Arabidopsis thaliana ARC5 (Dynamin-like protein ARC5)

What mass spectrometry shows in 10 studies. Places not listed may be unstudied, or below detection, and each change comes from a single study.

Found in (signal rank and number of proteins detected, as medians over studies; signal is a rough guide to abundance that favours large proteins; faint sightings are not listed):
- leaf  rank 1700 of 3100 (1 study)
- seedling  rank 3100 of 5800 (3 studies, 2100 to 4500)
- seed  rank 5000 of 7800 (1 study)

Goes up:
- gun1-101 clpc1 double mutant (20 days) vs wild type (11 days) [seedlings of Arabidopsis thaliana Col-0]: quantified only in gun1 clpc1 double (n=3)
- light-grown vs dark-grown [Arabidopsis thaliana cell suspension cultures]: 1.8-fold (n=4)

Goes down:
- pNHP1 line vs wild type [leaves of 28-day-old Arabidopsis thaliana plants]: 1.7-fold (n=3)
- pNHP2 line vs wild type [leaves of 28-day-old Arabidopsis thaliana plants]: 1.6-fold (n=3)
- imbibed (48 h) vs after-ripened seeds, monosomal fraction [seeds of Arabidopsis thaliana accession Cvi-0]: 2.2-fold (n=3)
- carbon starvation vs control with carbon, in atg7 knockout [Arabidopsis thaliana plants]: quantified only in atg7 control (n=4)
- carbon starvation vs control with carbon, in atg8 nine-gene mutant [Arabidopsis thaliana plants]: quantified only in atg8 control (n=4)
- nitrogen starvation vs control with nitrogen, in atg8 nine-gene mutant [Arabidopsis thaliana plants]: quantified only in atg8 control (n=4)

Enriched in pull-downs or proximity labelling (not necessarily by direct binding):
- CASP1-TurboID vs plasma membrane TurboID (SYP122) [streptavidin pull-downs from roots of Arabidopsis thaliana seedlings fed biotin]: quantified only in CASP1-TurboID (n=3)